# succinate dehydrogenase (SAOUHSC_01104) in Staphylococcus aureus

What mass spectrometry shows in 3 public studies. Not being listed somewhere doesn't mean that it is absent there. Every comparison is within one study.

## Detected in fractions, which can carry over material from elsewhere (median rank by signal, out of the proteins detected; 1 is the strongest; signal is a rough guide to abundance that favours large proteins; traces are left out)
• cultured cells, cell surface [no. 140 of 750 (1 study)]
• cultured cells, culture medium [no. 190 of 800 (1 study)]

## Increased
• ciprofloxacin-resistant Staphylococcus aureus (strain NCTC 8325 background); A549 cell infection environment vs TSB medium: 2.4x (n=3)
• ciprofloxacin-sensitive Staphylococcus aureus (strain NCTC 8325 background); A549 cell infection environment vs TSB medium: 1.7x (n=3)
• Staphylococcus aureus NCTC 8325 bacteria adhered to 3D-printed Ti-6Al-4V ELI surfaces for 8 h; TiO2 nanotube surface vs plain 3D-printed titanium surface: 1.8x (n=3)